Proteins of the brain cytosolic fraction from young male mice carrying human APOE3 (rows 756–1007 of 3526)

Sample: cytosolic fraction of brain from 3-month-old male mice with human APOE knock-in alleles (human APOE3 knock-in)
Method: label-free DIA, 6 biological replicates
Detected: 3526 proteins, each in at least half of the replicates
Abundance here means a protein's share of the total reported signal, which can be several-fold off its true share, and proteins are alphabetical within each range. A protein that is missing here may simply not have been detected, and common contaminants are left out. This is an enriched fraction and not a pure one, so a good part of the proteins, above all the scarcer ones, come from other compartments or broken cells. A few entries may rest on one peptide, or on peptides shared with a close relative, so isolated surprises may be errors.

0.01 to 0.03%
Abhd14b – Putative protein-lysine deacylase ABHD14B [annotated in: cytoplasm and nucleus]
Abi1 – Abl interactor 1 [annotated in: cytoplasm and nucleus]
Acsbg1 – Long-chain-fatty-acid--CoA ligase ACSBG1 [annotated in: cytoplasm and cytoplasmic vesicle]
Adissp – Adipose-secreted signaling protein [annotated in: secreted]
Adk – Adenosine kinase [annotated in: nucleus and cytoplasm]
Adprh – ADP-ribosylhydrolase ARH1
Adsl – Adenylosuccinate lyase
Agap3 – Arf-GAP with GTPase, ANK repeat and PH domain-containing protein 3 [annotated in: cytoplasm]
Aimp1 – Aminoacyl tRNA synthase complex-interacting multifunctional protein 1 [annotated in: nucleus and cytoplasm]
Ak4 – Adenylate kinase 4, mitochondrial [annotated in: mitochondrion]
Akr7a2 – Aflatoxin B1 aldehyde reductase member 2 [annotated in: mitochondrion and Golgi]
Alad – Delta-aminolevulinic acid dehydratase [annotated in: cytoplasm and cytosol]
Aldh1a7 – Aldehyde dehydrogenase, cytosolic 1 [annotated in: cytoplasm]
Aldh4a1 – Delta-1-pyrroline-5-carboxylate dehydrogenase, mitochondrial [annotated in: mitochondrion]
Ampd2 – AMP deaminase 2
Anxa3 – Annexin A3
Ap1g1 – AP-1 complex subunit gamma-1 [annotated in: Golgi and cytoplasmic vesicle]
Apba2 – Amyloid-beta A4 precursor protein-binding family A member 2
Apmap – Adipocyte plasma membrane-associated protein [annotated in: membrane]
Appl1 – DCC-interacting protein 13-alpha [annotated in: early endosome membrane and nucleus]
Arf6 – ADP-ribosylation factor 6 [annotated in: cytoplasm and cytosol]
Arfip2 – Arfaptin-2 [annotated in: Golgi]
Arhgef10l – Rho guanine nucleotide exchange factor 10-like protein [annotated in: cytoplasm]
Arhgef7 – Rho guanine nucleotide exchange factor 7 [annotated in: cell junction and focal adhesion]
Armt1 – Damage-control phosphatase ARMT1
Asns – Asparagine synthetase [glutamine-hydrolyzing]
Atcay – Caytaxin [annotated in: cell projection and axon]
Atox1 – Copper transport protein ATOX1
Atp1a4 – Sodium/potassium-transporting ATPase subunit alpha-4 [annotated in: cell membrane]
Atp6ap1 – V-type proton ATPase subunit S1 [annotated in: endoplasmic reticulum and cytoplasmic vesicle]
Auh – Methylglutaconyl-CoA hydratase, mitochondrial [annotated in: mitochondrion]
Bag6 – Large proline-rich protein BAG6 [annotated in: cytoplasm and cytosol]
Blvrb – Flavin reductase (NADPH) [annotated in: cytoplasm]
Camk2b – Calcium/calmodulin-dependent protein kinase type II subunit beta [annotated in: cytoplasm and cytoskeleton]
Camk4 – Calcium/calmodulin-dependent protein kinase type IV [annotated in: cytoplasm and nucleus]
Canx – Calnexin [annotated in: endoplasmic reticulum and mitochondrion]
Capn2 – Calpain-2 catalytic subunit [annotated in: cytoplasm and cell membrane]
Capns1 – Calpain small subunit 1 [annotated in: cytoplasm and cell membrane]
Cars1 – Cysteine--tRNA ligase, cytoplasmic [annotated in: cytoplasm]
Cbr3 – Carbonyl reductase [NADPH] 3 [annotated in: cytoplasm]
Ccar2 – Cell cycle and apoptosis regulator protein 2 [annotated in: nucleus and cytoplasm]
Cdc37 – Hsp90 co-chaperone Cdc37 [annotated in: cytoplasm]
Cdc42 – Cell division control protein 42 homolog [annotated in: cell membrane and midbody]
Celf2 – CUGBP Elav-like family member 2 [annotated in: nucleus and cytoplasm]
Chordc1 – Cysteine and histidine-rich domain-containing protein 1
Copa – Coatomer subunit alpha [annotated in: cytoplasm and Golgi]
Copb1 – Coatomer subunit beta [annotated in: cytoplasm and Golgi]
Cops7a – COP9 signalosome complex subunit 7a [annotated in: cytoplasm and nucleus]
Coro2b – Coronin-2B [annotated in: cytoplasm and cytoskeleton]
Cryab – Alpha-crystallin B chain [annotated in: cytoplasm and cytosol]
Cryz – Quinone oxidoreductase [annotated in: cytoplasm]
Csnk2a1 – Casein kinase II subunit alpha [annotated in: nucleus]
Cul3 – Cullin-3 [annotated in: nucleus and Golgi]
Cyria – CYFIP-related Rac1 interactor A [annotated in: membrane]
Cyth2 – Cytohesin-2 [annotated in: cell membrane and cytoplasm]
Dbnl – Drebrin-like protein [annotated in: cytoplasm and cytoskeleton]
Dctn4 – Dynactin subunit 4 [annotated in: cytoplasm and cytoskeleton]
Ddx1 – ATP-dependent RNA helicase DDX1 [annotated in: nucleus and cytoplasm]
Ddx17 – Probable ATP-dependent RNA helicase DDX17 [annotated in: nucleus and nucleolus]
Dlg1 – Disks large homolog 1 [annotated in: cell membrane and basolateral cell membrane]
Dlg2 – Disks large homolog 2 [annotated in: cell membrane and postsynaptic density]
Dnm2 – Dynamin-2 [annotated in: cytoplasm and cytoskeleton]
Dpp3 – Dipeptidyl peptidase 3 [annotated in: cytoplasm and cytosol]
Dync1li2 – Cytoplasmic dynein 1 light intermediate chain 2 [annotated in: cytoplasm and cytoskeleton]
Echdc1 – Ethylmalonyl-CoA decarboxylase [annotated in: cytoplasm and cytosol]
Echs1 – Enoyl-CoA hydratase, mitochondrial [annotated in: mitochondrion]
Eci1 – Enoyl-CoA delta isomerase 1, mitochondrial [annotated in: mitochondrion]
Eif2s1 – Eukaryotic translation initiation factor 2 subunit 1 [annotated in: cytoplasm and stress granule]
Eif3b – Eukaryotic translation initiation factor 3 subunit B [annotated in: cytoplasm and stress granule]
Eif4b – Eukaryotic translation initiation factor 4B
Eif5 – Eukaryotic translation initiation factor 5 [annotated in: cytoplasm]
Eipr1 – EARP and GARP complex-interacting protein 1 [annotated in: Golgi]
Fbxo22 – F-box only protein 22 [annotated in: cytoplasm and myofibril]
Fgf12 – Fibroblast growth factor 12 [annotated in: nucleus]
Fn3krp – Ketosamine-3-kinase
Ftl1 – Ferritin light chain 1 [annotated in: cytoplasm and cytoplasmic vesicle]
Fus – RNA-binding protein FUS [annotated in: nucleus]
Gad2 – Glutamate decarboxylase 2 [annotated in: cytoplasm and cytosol]
Gap43 – Neuromodulin [annotated in: cell membrane and cell projection]
Gapvd1 – GTPase-activating protein and VPS9 domain-containing protein 1 [annotated in: membrane and endosome]
Gclc – Glutamate--cysteine ligase catalytic subunit
Gclm – Glutamate--cysteine ligase regulatory subunit
Git1 – ARF GTPase-activating protein GIT1 [annotated in: cytoplasm and presynapse]
Gmpr – GMP reductase 1
Gnaq – Guanine nucleotide-binding protein G(q) subunit alpha [annotated in: cell membrane and Golgi]
Gnb5 – Guanine nucleotide-binding protein subunit beta-5 [annotated in: membrane]
Gnl1 – Guanine nucleotide-binding protein-like 1
Gnpda1 – Glucosamine-6-phosphate deaminase 1 [annotated in: cytoplasm]
Gphn – Gephyrin [annotated in: postsynaptic cell membrane and cell membrane]
Gpm6b – Neuronal membrane glycoprotein M6-b [annotated in: membrane and cell membrane]
Gpx1 – Glutathione peroxidase 1 [annotated in: cytoplasm and mitochondrion]
Grb2 – Growth factor receptor-bound protein 2 [annotated in: nucleus and cytoplasm]
Grk2 – Beta-adrenergic receptor kinase 1 [annotated in: cytoplasm and cell membrane]
Gss – Glutathione synthetase
Hadhb – Trifunctional enzyme subunit beta, mitochondrial [annotated in: mitochondrion and endoplasmic reticulum]
Hapln4 – Hyaluronan and proteoglycan link protein 4 [annotated in: secreted and extracellular space]
Hars1 – Histidine--tRNA ligase, cytoplasmic [annotated in: cytoplasm]
Hgs – Hepatocyte growth factor-regulated tyrosine kinase substrate [annotated in: cytoplasm and early endosome membrane]
Hnrnpab – Heterogeneous nuclear ribonucleoprotein A/B [annotated in: nucleus and cytoplasm]
Hnrnpdl – Heterogeneous nuclear ribonucleoprotein D-like [annotated in: nucleus and cytoplasm]
Hpcal1 – Hippocalcin-like protein 1 [annotated in: membrane]
Hpcal4 – Hippocalcin-like protein 4
Hyou1 – Hypoxia up-regulated protein 1 [annotated in: endoplasmic reticulum]
Iars1 – Isoleucine--tRNA ligase, cytoplasmic [annotated in: cytoplasm and cytosol]
Ide – Insulin-degrading enzyme [annotated in: cytoplasm and cytosol]
Inpp1 – Inositol polyphosphate 1-phosphatase
Ipo7 – Importin-7 [annotated in: cytoplasm and nucleus]
Isyna1 – Inositol-3-phosphate synthase 1 [annotated in: cytoplasm]
Itpa – Inosine triphosphate pyrophosphatase [annotated in: cytoplasm]
Ivd – Isovaleryl-CoA dehydrogenase, mitochondrial [annotated in: mitochondrion]
Kars1 – Lysine--tRNA ligase [annotated in: cytoplasm and cytosol]
Kctd12 – BTB/POZ domain-containing protein KCTD12 [annotated in: presynaptic cell membrane and postsynaptic cell membrane]
Kif2a – Kinesin-like protein KIF2A [annotated in: cytoplasm and cytoskeleton]
Kif5c – Kinesin heavy chain isoform 5C [annotated in: cytoplasm and cytoskeleton]
Kpna3 – Importin subunit alpha-4 [annotated in: cytoplasm and nucleus]
Lgals1 – Galectin-1 [annotated in: secreted and extracellular space]
Lonp1 – Lon protease homolog, mitochondrial [annotated in: mitochondrion]
Lypla1 – Acyl-protein thioesterase 1 [annotated in: cytoplasm and cell membrane]
Map4 – Microtubule-associated protein 4 [annotated in: cytoplasm and cytoskeleton]
Mdp1 – Magnesium-dependent phosphatase 1
Meioc – Meiosis-specific coiled-coil domain-containing protein MEIOC [annotated in: cytoplasm and nucleus]
Mif – Macrophage migration inhibitory factor [annotated in: secreted and cytoplasm]
Msn – Moesin [annotated in: cell membrane and cytoplasm]
Mtco2 – Cytochrome c oxidase subunit 2 [annotated in: mitochondrion]
Myl12b – Myosin regulatory light chain 12B
Nae1 – NEDD8-activating enzyme E1 regulatory subunit [annotated in: cell membrane]
Nampt – Nicotinamide phosphoribosyltransferase [annotated in: nucleus and cytoplasm]
Nans – N-acetylneuraminate-9-phosphate synthase [annotated in: cytoplasm]
Nbea – Neurobeachin [annotated in: membrane and endomembrane system]
Ncald – Neurocalcin-delta
Ndrg3 – Protein NDRG3
Nif3l1 – NIF3-like protein 1 [annotated in: cytoplasm and nucleus]
Nipsnap1 – Protein NipSnap homolog 1 [annotated in: mitochondrion]
Nmt1 – Glycylpeptide N-tetradecanoyltransferase 1 [annotated in: cytoplasm and cytosol]
Nptn – Neuroplastin [annotated in: cell membrane and postsynaptic density]
Nrxn1 – Neurexin-1 [annotated in: presynaptic cell membrane]
Nutf2 – Nuclear transport factor 2 [annotated in: cytoplasm and cytosol]
Ogt – UDP-N-acetylglucosamine--peptide N-acetylglucosaminyltransferase 110 kDa subunit [annotated in: cytoplasm and nucleus]
Pa2g4 – Proliferation-associated protein 2G4 [annotated in: cytoplasm and nucleus]
Paip1 – Polyadenylate-binding protein-interacting protein 1 [annotated in: cytoplasm]
Pals2 – Protein PALS2 [annotated in: membrane]
Pccb – Propionyl-CoA carboxylase beta chain, mitochondrial [annotated in: mitochondrion]
Pcyt2 – Ethanolamine-phosphate cytidylyltransferase
Pdhx – Pyruvate dehydrogenase protein X component, mitochondrial [annotated in: mitochondrion]
Pfdn2 – Prefoldin subunit 2 [annotated in: nucleus and cytoplasm]
Pgam2 – Phosphoglycerate mutase 2
Pgm3 – Phosphoacetylglucosamine mutase
Phpt1 – 14 kDa phosphohistidine phosphatase [annotated in: cytoplasm]
Picalm – Phosphatidylinositol-binding clathrin assembly protein [annotated in: cell membrane and membrane]
Pip4k2a – Phosphatidylinositol 5-phosphate 4-kinase type-2 alpha [annotated in: cell membrane and nucleus]
Pithd1 – PITH domain-containing protein 1 [annotated in: cytoplasm]
Plcxd3 – PI-PLC X domain-containing protein 3 [annotated in: cytoplasm]
Plpbp – Pyridoxal phosphate homeostasis protein
Ppfia3 – Liprin-alpha-3 [annotated in: cytoplasm and cytoplasmic vesicle]
Ppib – Peptidyl-prolyl cis-trans isomerase B [annotated in: endoplasmic reticulum and melanosome]
Ppm1a – Protein phosphatase 1A [annotated in: nucleus and cytoplasm]
Ppm1e – Protein phosphatase 1E [annotated in: nucleus and cytoplasm]
Ppp2r5c – Serine/threonine-protein phosphatase 2A 56 kDa regulatory subunit gamma isoform [annotated in: nucleus and chromosome]
Ppp2r5e – Serine/threonine-protein phosphatase 2A 56 kDa regulatory subunit epsilon isoform [annotated in: cytoplasm]
Prkcb – Protein kinase C beta type [annotated in: cytoplasm and nucleus]
Prkcg – Protein kinase C gamma type [annotated in: cytoplasm and perinuclear region]
Prkcsh – Glucosidase 2 subunit beta [annotated in: endoplasmic reticulum]
Prps1 – Ribose-phosphate pyrophosphokinase 1
Prps2 – Ribose-phosphate pyrophosphokinase 2
Prune1 – Exopolyphosphatase PRUNE1 [annotated in: cytoplasm and nucleus]
Psmb7 – Proteasome subunit beta type-7 [annotated in: cytoplasm and nucleus]
Psmd1 – 26S proteasome non-ATPase regulatory subunit 1
Psmd11 – 26S proteasome non-ATPase regulatory subunit 11
Psmd12 – 26S proteasome non-ATPase regulatory subunit 12
Psmd13 – 26S proteasome non-ATPase regulatory subunit 13
Psmd4 – 26S proteasome non-ATPase regulatory subunit 4
Psmd5 – 26S proteasome non-ATPase regulatory subunit 5
Psmd6 – 26S proteasome non-ATPase regulatory subunit 6
Psmd9 – 26S proteasome non-ATPase regulatory subunit 9
Ptgds – Prostaglandin-H2 D-isomerase [annotated in: rough endoplasmic reticulum and nucleus]
Pzp – Pregnancy zone protein [annotated in: secreted]
Rab37 – Ras-related protein Rab-37 [annotated in: cytoplasmic vesicle and cell projection]
Rabggta – Geranylgeranyl transferase type-2 subunit alpha
Rap1b – Ras-related protein Rap-1b [annotated in: cell membrane and cytoplasm]
Rap1gap – Rap1 GTPase-activating protein 1 [annotated in: Golgi]
Rars1 – Arginine--tRNA ligase, cytoplasmic [annotated in: cytoplasm and cytosol]
Rbp1 – Retinol-binding protein 1 [annotated in: cytoplasm and lipid droplet]
Relch – RAB11-binding protein RELCH [annotated in: recycling endosome and Golgi]
Rheb – GTP-binding protein Rheb [annotated in: endomembrane system and lysosome]
Rnh1 – Ribonuclease inhibitor [annotated in: cytoplasm and nucleus]
Rnpep – Aminopeptidase B [annotated in: secreted]
Rock2 – Rho-associated protein kinase 2 [annotated in: cytoplasm and cell membrane]
Rpl10a – Large ribosomal subunit protein uL1 [annotated in: cytoplasm]
Rpl13a – Large ribosomal subunit protein uL13 [annotated in: cytoplasm]
Rpl15 – Large ribosomal subunit protein eL15 [annotated in: cytoplasm]
Rpl18a – Large ribosomal subunit protein eL20 [annotated in: cytoplasm]
Rpl30 – Large ribosomal subunit protein eL30 [annotated in: cytoplasm]
Rpl31 – Large ribosomal subunit protein eL31 [annotated in: cytoplasm]
Rpl32 – Large ribosomal subunit protein eL32 [annotated in: cytoplasm]
Rpl36 – Large ribosomal subunit protein eL36 [annotated in: cytoplasm and cytosol]
Rpl38 – Large ribosomal subunit protein eL38 [annotated in: cytoplasm]
Rplp0 – Large ribosomal subunit protein uL10 [annotated in: nucleus and cytoplasm]
Rps12 – Small ribosomal subunit protein eS12 [annotated in: nucleus and nucleolus]
Rps2 – Small ribosomal subunit protein uS5 [annotated in: cytoplasm and nucleus]
Rps20 – Small ribosomal subunit protein uS10 [annotated in: cytoplasm]
Rps23 – Small ribosomal subunit protein uS12 [annotated in: cytoplasm and cytosol]
Rps24 – Small ribosomal subunit protein eS24 [annotated in: cytoplasm and nucleus]
Rps28 – Small ribosomal subunit protein eS28 [annotated in: cytoplasm and cytosol]
Rps4x – Small ribosomal subunit protein eS4 [annotated in: cytoplasm and nucleus]
Rwdd1 – RWD domain-containing protein 1
Scrn3 – Secernin-3
Sec31a – Protein transport protein Sec31A [annotated in: cytoplasm and cytoplasmic vesicle]
Selenoo – Protein adenylyltransferase SelO, mitochondrial [annotated in: mitochondrion]
Septin11 – Septin-11 [annotated in: cytoplasm and cytoskeleton]
Serpina1e – Alpha-1-antitrypsin 1-5 [annotated in: secreted]
Serpina3k – Serine protease inhibitor A3K [annotated in: secreted]
Setd7 – Histone-lysine N-methyltransferase SETD7 [annotated in: nucleus and chromosome]
Sgta – Small glutamine-rich tetratricopeptide repeat-containing protein alpha [annotated in: cytoplasm and nucleus]
Sirt2 – NAD-dependent protein deacetylase sirtuin-2 [annotated in: nucleus and cytoplasm]
Slc12a5 – Solute carrier family 12 member 5 [annotated in: cell membrane and cell projection]
Slc25a4 – ADP/ATP translocase 1 [annotated in: mitochondrion and membrane]
Slc30a3 – Probable proton-coupled zinc antiporter SLC30A3 [annotated in: cytoplasmic vesicle and secretory vesicle]
Slc3a2 – Amino acid transporter heavy chain SLC3A2 [annotated in: apical cell membrane and cell membrane]
Slc6a1 – Sodium- and chloride-dependent GABA transporter 1 [annotated in: cell membrane and presynapse]
Snx2 – Sorting nexin-2 [annotated in: early endosome membrane and cell projection]
Snx27 – Sorting nexin-27 [annotated in: early endosome membrane and cytoplasm]
Snx3 – Sorting nexin-3 [annotated in: early endosome and cytoplasmic vesicle]
Sri – Sorcin [annotated in: cytoplasm and sarcoplasmic reticulum membrane]
Srsf3 – Serine/arginine-rich splicing factor 3 [annotated in: nucleus and cytoplasm]
Strap – Serine-threonine kinase receptor-associated protein [annotated in: cytoplasm and nucleus]
Strn4 – Striatin-4 [annotated in: cytoplasm and membrane]
Stx12 – Syntaxin-12 [annotated in: endosome membrane and Golgi]
Stx1a – Syntaxin-1A [annotated in: cytoplasmic vesicle and secretory vesicle]
Sugt1 – Protein SGT1 homolog [annotated in: cytoplasm and nucleus]
Syncrip – Heterogeneous nuclear ribonucleoprotein Q [annotated in: nucleus and nucleoplasm]
Tceal5 – Transcription elongation factor A protein-like 5 [annotated in: nucleus]
Them4 – Acyl-coenzyme A thioesterase THEM4 [annotated in: cell membrane and cell projection]
Tnpo2 – Transportin-2 [annotated in: cytoplasm and nucleus]
Tpd52 – Tumor protein D52
Tpd52l2 – Tumor protein D54
Tppp3 – Tubulin polymerization-promoting protein family member 3 [annotated in: cytoplasm and cytoskeleton]
Trappc3 – Trafficking protein particle complex subunit 3 [annotated in: Golgi and endoplasmic reticulum]
Trim2 – Tripartite motif-containing protein 2 [annotated in: cytoplasm]
Trim28 – Transcription intermediary factor 1-beta [annotated in: nucleus]
Twf2 – Twinfilin-2 [annotated in: cytoplasm and cytoskeleton]
Uba1y – Ubiquitin-like modifier-activating enzyme 1 Y
Ube2k – Ubiquitin-conjugating enzyme E2 K [annotated in: cytoplasm]
Ufc1 – Ubiquitin-fold modifier-conjugating enzyme 1
Ufm1 – Ubiquitin-fold modifier 1 [annotated in: nucleus and cytoplasm]
Usp9x – Ubiquitin carboxyl-terminal hydrolase 9X [annotated in: cytoplasm and cytosol]
Vcan – Versican core protein [annotated in: secreted and extracellular space]
Vps26a – Vacuolar protein sorting-associated protein 26A [annotated in: cytoplasm and endosome membrane]
Wdr13 – WD repeat-containing protein 13 [annotated in: nucleus]
Wdr7 – WD repeat-containing protein 7
Wipf3 – WAS/WASL-interacting protein family member 3 [annotated in: cytoplasm]
Xpnpep1 – Xaa-Pro aminopeptidase 1 [annotated in: cytoplasm and cytosol]
Xpo1 – Exportin-1 [annotated in: cytoplasm and nucleus]